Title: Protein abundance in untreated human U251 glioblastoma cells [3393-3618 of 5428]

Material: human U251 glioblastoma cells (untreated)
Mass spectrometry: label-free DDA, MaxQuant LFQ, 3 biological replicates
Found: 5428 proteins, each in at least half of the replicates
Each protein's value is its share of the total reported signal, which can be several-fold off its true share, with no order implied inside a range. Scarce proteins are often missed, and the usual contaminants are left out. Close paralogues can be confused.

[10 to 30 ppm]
AAMDC Mth938 domain-containing protein [Q9H7C9]
ACOT8 Acyl-coenzyme A thioesterase 8 [O14734]
ACP6 Lysophosphatidic acid phosphatase type 6 [Q9NPH0]
ADAM15 Disintegrin and metalloproteinase domain-containing protein 15 [Q13444]
AGA N(4)-(beta-N-acetylglucosaminyl)-L-asparaginase [P20933]
ALDH5A1 Succinate-semialdehyde dehydrogenase, mitochondrial [P51649]
ALG2 Alpha-1,3/1,6-mannosyltransferase ALG2 [Q9H553]
ANKMY2 Ankyrin repeat and MYND domain-containing protein 2 [Q8IV38]
ANKRD50 Ankyrin repeat domain-containing protein 50 [Q9ULJ7]
AP1S1 AP-1 complex subunit sigma-1A [P61966]
ARAP1 Arf-GAP with Rho-GAP domain, ANK repeat and PH domain-containing protein 1 [Q96P48]
ARHGEF6 Rho guanine nucleotide exchange factor 6 [Q15052]
ARL2 ADP-ribosylation factor-like protein 2 [P36404]
ASCC2 Activating signal cointegrator 1 complex subunit 2 [Q9H1I8]
ATG4B Cysteine protease ATG4B [Q9Y4P1]
ATRX Transcriptional regulator ATRX [P46100]
AUP1 Lipid droplet-regulating VLDL assembly factor AUP1 [Q9Y679]
B4GALT1 Beta-1,4-galactosyltransferase 1 [P15291]
BABAM1 BRISC and BRCA1-A complex member 1 [Q9NWV8]
BAD Bcl2-associated agonist of cell death [Q92934]
BNIP2 BCL2/adenovirus E1B 19 kDa protein-interacting protein 2 [Q12982]
BPTF Nucleosome-remodeling factor subunit BPTF [Q12830]
C12orf57 Protein C10 [Q99622]
CALCOCO2 Calcium-binding and coiled-coil domain-containing protein 2 [Q13137]
CANT1 Soluble calcium-activated nucleotidase 1 [Q8WVQ1]
CAPN7 Calpain-7 [Q9Y6W3]
CDC27 Cell division cycle protein 27 homolog [P30260]
CDC42EP1 Cdc42 effector protein 1 [Q00587]
CDC42EP4 Cdc42 effector protein 4 [Q9H3Q1]
CGNL1 Cingulin-like protein 1 [Q0VF96]
CHAMP1 Chromosome alignment-maintaining phosphoprotein 1 [Q96JM3]
CHID1 Chitinase domain-containing protein 1 [Q9BWS9]
CHUK Inhibitor of nuclear factor kappa-B kinase subunit alpha [O15111]
CKS1B Cyclin-dependent kinases regulatory subunit 1 [P61024]
COA4 Cytochrome c oxidase assembly factor 4 homolog, mitochondrial [Q9NYJ1]
COG4 Conserved oligomeric Golgi complex subunit 4 [Q9H9E3]
COMMD1 COMM domain-containing protein 1 [Q8N668]
COMMD3-BMI1 Polycomb complex protein BMI-1 [R4GMX3]
COMMD5 COMM domain-containing protein 5 [Q9GZQ3]
COMMD6 COMM domain-containing protein 6 [Q7Z4G1]
CPQ Carboxypeptidase Q [Q9Y646]
CSNK1D Casein kinase I isoform delta [P48730]
CTCF Transcriptional repressor CTCF [P49711]
DAB2 Disabled homolog 2 [P98082]
DBR1 Lariat debranching enzyme [Q9UK59]
DBT Lipoamide acyltransferase component of branched-chain alpha-keto acid dehydrogenase complex, mitochondrial [P11182]
DDX19B ATP-dependent RNA helicase DDX19B [Q9UMR2]
DDX20 Probable ATP-dependent RNA helicase DDX20 [Q9UHI6]
DDX24 ATP-dependent RNA helicase DDX24 [Q9GZR7]
DEGS1 Sphingolipid delta(4)-desaturase DES1 [O15121]
DENND10/DENND10P1 DENN domain-containing protein 10 [Q8TCE6]
DHPS Deoxyhypusine synthase [P49366]
DNAJB12 DnaJ homolog subfamily B member 12 [Q9NXW2]
DTNA Dystrobrevin alpha [Q9Y4J8]
EED Polycomb protein EED [O75530]
EFHD1 EF-hand domain-containing protein D1 [Q9BUP0]
EFR3A Protein EFR3 homolog A [Q14156]
ELP2 Elongator complex protein 2 [Q6IA86]
EMG1 Ribosomal RNA small subunit methyltransferase NEP1 [Q92979]
ERMP1 Endoplasmic reticulum metallopeptidase 1 [Q7Z2K6]
EXOC6B Exocyst complex component 6B [Q9Y2D4]
EXOSC1 Exosome complex component CSL4 [Q9Y3B2]
F8A1 40-kDa huntingtin-associated protein [P23610]
FAM118B Protein FAM118B [Q9BPY3]
FAM234A Protein FAM234A [Q9H0X4]
FHIP2A FHF complex subunit HOOK interacting protein 2A [Q5W0V3]
FMNL2 Formin-like protein 2 [Q96PY5]
FUNDC2 FUN14 domain-containing protein 2 [Q9BWH2]
GCA Grancalcin [P28676]
GCC1 GRIP and coiled-coil domain-containing protein 1 [Q96CN9]
GHDC GH3 domain-containing protein [Q8N2G8]
GIT2 ARF GTPase-activating protein GIT2 [Q14161]
GMPR2 GMP reductase 2 [Q9P2T1]
GNB4 Guanine nucleotide-binding protein subunit beta-4 [Q9HAV0]
GRB10 Growth factor receptor-bound protein 10 [Q13322]
GSK3B Glycogen synthase kinase-3 beta [P49841]
GTF3C2 General transcription factor 3C polypeptide 2 [Q8WUA4]
GTPBP10 GTP-binding protein 10 [A4D1E9]
H1-0 Histone H1.0 [P07305]
HDDC2 5'-deoxynucleotidase HDDC2 [Q7Z4H3]
HELLS Lymphoid-specific helicase [Q9NRZ9]
HPF1 Histone PARylation factor 1 [Q9NWY4]
HPS3 BLOC-2 complex member HPS3 [Q969F9]
ICMT Protein-S-isoprenylcysteine O-methyltransferase [O60725]
IDUA Alpha-L-iduronidase [P35475]
IFIT3 Interferon-induced protein with tetratricopeptide repeats 3 [O14879]
IFT74 Intraflagellar transport protein 74 homolog [Q96LB3]
KIAA1217 Sickle tail protein homolog [Q5T5P2]
KIDINS220 Kinase D-interacting substrate of 220 kDa [Q9ULH0]
KIF14 Kinesin-like protein KIF14 [Q15058]
KLC3 Kinesin light chain 3 [Q6P597]
KRT18 Keratin, type I cytoskeletal 18 [P05783]
LAMA4 Laminin subunit alpha-4 [Q16363]
LAMA5 Laminin subunit alpha-5 [O15230]
LARP7 La-related protein 7 [Q4G0J3]
LAYN Layilin [Q6UX15]
LEMD3 Inner nuclear membrane protein Man1 [Q9Y2U8]
LEO1 RNA polymerase-associated protein LEO1 [Q8WVC0]
MAD1L1 Mitotic spindle assembly checkpoint protein MAD1 [Q9Y6D9]
MAPK3 Mitogen-activated protein kinase 3 [P27361]
MED1 Mediator of RNA polymerase II transcription subunit 1 [Q15648]
MED14 Mediator of RNA polymerase II transcription subunit 14 [O60244]
MFSD10 Major facilitator superfamily domain-containing protein 10 [Q14728]
MINK1 Misshapen-like kinase 1 [Q8N4C8]
MLH1 DNA mismatch repair protein Mlh1 [P40692]
MMGT1 ER membrane protein complex subunit 5 [Q8N4V1]
MPP1 55 kDa erythrocyte membrane protein [Q00013]
MPZL1 Myelin protein zero-like protein 1 [O95297]
MRPL27 Large ribosomal subunit protein bL27m [Q9P0M9]
MRPS18B Small ribosomal subunit protein mS40 [Q9Y676]
MSTO1 Protein misato homolog 1 [Q9BUK6]
MT-ND4 NADH-ubiquinone oxidoreductase chain 4 [P03905]
MTM1 Myotubularin [Q13496]
MVD Diphosphomevalonate decarboxylase [P53602]
MYO5A Unconventional myosin-Va [Q9Y4I1]
NCBP3 Nuclear cap-binding protein subunit 3 [Q53F19]
NDC1 Nucleoporin NDC1 [Q9BTX1]
NDUFA12 NADH dehydrogenase [ubiquinone] 1 alpha subcomplex subunit 12 [Q9UI09]
NDUFAF3 NADH dehydrogenase [ubiquinone] 1 alpha subcomplex assembly factor 3 [Q9BU61]
NDUFB1 NADH dehydrogenase [ubiquinone] 1 beta subcomplex subunit 1 [O75438]
NDUFB5 NADH dehydrogenase [ubiquinone] 1 beta subcomplex subunit 5, mitochondrial [O43674]
NDUFC2 NADH dehydrogenase [ubiquinone] 1 subunit C2 [O95298]
NDUFS7 NADH dehydrogenase [ubiquinone] iron-sulfur protein 7, mitochondrial [O75251]
NECTIN3 Nectin-3 [Q9NQS3]
NIFK MKI67 FHA domain-interacting nucleolar phosphoprotein [Q9BYG3]
NIP7 60S ribosome subunit biogenesis protein NIP7 homolog [Q9Y221]
NOP10 H/ACA ribonucleoprotein complex subunit 3 [Q9NPE3]
NR3C1 Glucocorticoid receptor [P04150]
NT5DC2 5'-nucleotidase domain-containing protein 2 [Q9H857]
NUDT16 U8 snoRNA-decapping enzyme [Q96DE0]
OSBPL11 Oxysterol-binding protein-related protein 11 [Q9BXB4]
OSBPL2 Oxysterol-binding protein-related protein 2 [Q9H1P3]
OTULIN Ubiquitin thioesterase otulin [Q96BN8]
OXA1L Mitochondrial inner membrane protein OXA1L [Q15070]
PARN Poly(A)-specific ribonuclease PARN [O95453]
PHKG2 Phosphorylase b kinase gamma catalytic chain, liver/testis isoform [P15735]
PI4KB Phosphatidylinositol 4-kinase beta [Q9UBF8]
PJA2 E3 ubiquitin-protein ligase Praja-2 [O43164]
PLD3 5'-3' exonuclease PLD3 [Q8IV08]
PLXND1 Plexin-D1 [Q9Y4D7]
POLE4 DNA polymerase epsilon subunit 4 [Q9NR33]
POLR2G DNA-directed RNA polymerase II subunit RPB7 [P62487]
POM121C Nuclear envelope pore membrane protein POM 121C [A8CG34]
PPIP5K2 Inositol hexakisphosphate and diphosphoinositol-pentakisphosphate kinase 2 [O43314]
PPM1B Protein phosphatase 1B [O75688]
PPOX Protoporphyrinogen oxidase [P50336]
PPP1CC Serine/threonine-protein phosphatase PP1-gamma catalytic subunit [P36873]
PPP1R11 E3 ubiquitin-protein ligase PPP1R11 [O60927]
PPP1R21 Protein phosphatase 1 regulatory subunit 21 [Q6ZMI0]
PRAF2 PRA1 family protein 2 [O60831]
PRIM2 DNA primase large subunit [P49643]
PRKCI Protein kinase C iota type [P41743]
PRMT3 Protein arginine N-methyltransferase 3 [O60678]
PSMB10 Proteasome subunit beta type-10 [P40306]
PTDSS1 Phosphatidylserine synthase 1 [P48651]
PTGR2 Prostaglandin reductase 2 [Q8N8N7]
PTPN9 Tyrosine-protein phosphatase non-receptor type 9 [P43378]
PTPRZ1 Receptor-type tyrosine-protein phosphatase zeta [P23471]
QRICH1 Transcriptional regulator QRICH1 [Q2TAL8]
RB1CC1 RB1-inducible coiled-coil protein 1 [Q8TDY2]
RBM24 RNA-binding protein 24 [Q9BX46]
RCC1L RCC1-like G exchanging factor-like protein [Q96I51]
RETREG3 Reticulophagy regulator 3 [Q86VR2]
SCLY Selenocysteine lyase [Q96I15]
SCYL2 SCY1-like protein 2 [Q6P3W7]
SEC62 Translocation protein SEC62 [Q99442]
SELENOH Selenoprotein H [Q8IZQ5]
SLC16A2 Monocarboxylate transporter 8 [P36021]
SLC25A4 ADP/ATP translocase 1 [P12235]
SLC27A1 Long-chain fatty acid transport protein 1 [Q6PCB7]
SLC30A7 Zinc transporter 7 [Q8NEW0]
SLC35E1 Solute carrier family 35 member E1 [Q96K37]
SLC6A6 Sodium- and chloride-dependent taurine transporter [P31641]
SLC7A11 Cystine/glutamate transporter [Q9UPY5]
SMAD4 Mothers against decapentaplegic homolog 4 [Q13485]
SMAP1 Stromal membrane-associated protein 1 [Q8IYB5]
SMC5 Structural maintenance of chromosomes protein 5 [Q8IY18]
SMC6 Structural maintenance of chromosomes protein 6 [Q96SB8]
SMG8 Nonsense-mediated mRNA decay factor SMG8 [Q8ND04]
SMPD1 Sphingomyelin phosphodiesterase [P17405]
SOAT1 Sterol O-acyltransferase 1 [P35610]
SOX9 Transcription factor SOX-9 [P48436]
SRBD1 S1 RNA-binding domain-containing protein 1 [Q8N5C6]
SRSF10 Serine/arginine-rich splicing factor 10 [O75494]
SRSF4 Serine/arginine-rich splicing factor 4 [Q08170]
STK10 Serine/threonine-protein kinase 10 [O94804]
TBC1D1 TBC1 domain family member 1 [Q86TI0]
TCEAL3/TCEAL6/TCEAL5 Transcription elongation factor A protein-like 3 [Q969E4]
TERF2IP Telomeric repeat-binding factor 2-interacting protein 1 [Q9NYB0]
TGOLN2 Trans-Golgi network integral membrane protein 2 [O43493]
THOC6 THO complex subunit 6 [Q86W42]
TIMM23/TIMM23B Mitochondrial import inner membrane translocase subunit Tim23 [O14925]
TIMMDC1 Complex I assembly factor TIMMDC1, mitochondrial [Q9NPL8]
TMED1 Transmembrane emp24 domain-containing protein 1 [Q13445]
TMEM11 Transmembrane protein 11, mitochondrial [P17152]
TMEM126A Transmembrane protein 126A [Q9H061]
TMEM201 Transmembrane protein 201 [Q5SNT2]
TMEM263 Transmembrane protein 263 [Q8WUH6]
TMT1A Thiol S-methyltransferase TMT1A [Q9H8H3]
TNIK TRAF2 and NCK-interacting protein kinase [Q9UKE5]
TP53I3 Quinone oxidoreductase PIG3 [Q53FA7]
TST Thiosulfate sulfurtransferase [Q16762]
TUBGCP3 Gamma-tubulin complex component 3 [Q96CW5]
UBE2G1 Ubiquitin-conjugating enzyme E2 G1 [P62253]
UBE2G2 Ubiquitin-conjugating enzyme E2 G2 [P60604]
URI1 Unconventional prefoldin RPB5 interactor 1 [O94763]
USP22 Ubiquitin carboxyl-terminal hydrolase 22 [Q9UPT9]
UTP18 U3 small nucleolar RNA-associated protein 18 homolog [Q9Y5J1]
VMA21 Vacuolar ATPase assembly integral membrane protein VMA21 [Q3ZAQ7]
VPS33B Vacuolar protein sorting-associated protein 33B [Q9H267]
VRK1 Serine/threonine-protein kinase VRK1 [Q99986]
VTI1B Vesicle transport through interaction with t-SNAREs homolog 1B [Q9UEU0]
VWA8 von Willebrand factor A domain-containing protein 8 [A3KMH1]
WASF2 Actin-binding protein WASF2 [Q9Y6W5]
WDR33 pre-mRNA 3' end processing protein WDR33 [Q9C0J8]
WDR45B WD repeat domain phosphoinositide-interacting protein 3 [Q5MNZ6]
WDR6 tRNA (34-2'-O)-methyltransferase regulator WDR6 [Q9NNW5]
WDR75 WD repeat-containing protein 75 [Q8IWA0]
WWTR1 WW domain-containing transcription regulator protein 1 [Q9GZV5]
XPO4 Exportin-4 [Q9C0E2]
YTHDF1 YTH domain-containing family protein 1 [Q9BYJ9]
ZC3H11A Zinc finger CCCH domain-containing protein 11A [O75152]
ZC3H4 Zinc finger CCCH domain-containing protein 4 [Q9UPT8]
ZC3H7A Zinc finger CCCH domain-containing protein 7A [Q8IWR0]
ZCCHC8 Zinc finger CCHC domain-containing protein 8 [Q6NZY4]
ZNF598 E3 ubiquitin-protein ligase ZNF598 [Q86UK7]